== SAL3 (Probable 3'(2'),5'-bisphosphate nucleotidase 3) in Arabidopsis thaliana ==

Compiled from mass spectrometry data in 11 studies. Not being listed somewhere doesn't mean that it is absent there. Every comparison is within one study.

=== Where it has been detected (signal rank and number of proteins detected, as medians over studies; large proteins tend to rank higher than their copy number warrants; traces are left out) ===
  root [#2200 of 7100 (4 studies, 1800 to 3400)]
  seedling [#3200 of 6200 (4 studies, 2400 to 4300)]
  whole plant [#4700 of 8500 (2 studies, 3300 to 6200)]

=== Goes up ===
  150 mM NaCl for 2 days vs untreated, in Col-0, in seedlings of Arabidopsis thaliana Col-0: 1.9× (n=3)
  nitrogen starvation vs control with nitrogen, in Arabidopsis thaliana Col-0 plants: 2.6× (n=4)
  nitrogen starvation vs control with nitrogen, in atg5 knockout, in Arabidopsis thaliana plants: 2.8× (n=4)
  nitrogen starvation vs control with nitrogen, in atg7 knockout, in Arabidopsis thaliana plants: 3.3× (n=4)
  nitrogen starvation vs control with nitrogen, in atg8 nine-gene mutant, in Arabidopsis thaliana plants: 3.1× (n=4)

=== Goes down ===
  48 h phosphate resupply vs continued phosphate starvation, in shoots of Arabidopsis thaliana seedlings: 2.2× (n=4)
  carbon starvation vs control with carbon, in atg8 nine-gene mutant, in Arabidopsis thaliana plants: 2.7× (n=4)